## Rattus norvegicus Nucleolar protein 10 (Nop10)

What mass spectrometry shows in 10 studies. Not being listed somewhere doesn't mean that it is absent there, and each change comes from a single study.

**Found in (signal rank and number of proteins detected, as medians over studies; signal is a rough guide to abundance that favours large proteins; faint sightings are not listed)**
- glomerulus [no. 1100 of 6200 (1 study)]
- R28 cells [no. 1300 of 4200 (1 study)]
- kidney tubules [no. 1600 of 5900 (1 study)]
- PC12 cells [no. 1900 of 3600 (1 study)]
- cardiomyocytes [no. 2500 of 4000 (1 study)]
- bone marrow mesenchymal stromal cells [no. 3300 of 7300 (1 study)]
- thymus [no. 2600 of 3800 (1 study)]
- INS-1 cells [no. 3000 of 5000 (1 study)]
- neurointermediate lobe of pituitary [no. 4900 of 7800 (1 study)]
- INS-1E cells [no. 6700 of 10000 (1 study)]

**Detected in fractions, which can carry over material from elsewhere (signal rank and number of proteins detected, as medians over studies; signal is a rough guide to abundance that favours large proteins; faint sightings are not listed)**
- liver, microsomes [no. 1400 of 5400 (1 study)]

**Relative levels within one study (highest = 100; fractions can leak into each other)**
- fractions of INS-1E cells: nucleus 100, membranes 38, whole 17, cytoplasm 8

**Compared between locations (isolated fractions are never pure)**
- Rattus norvegicus INS-1E cells; membrane fraction vs total lysate: 1.8x higher (n=3)
- Rattus norvegicus INS-1E cells; nucleus vs total lysate: 5.8x higher (n=3)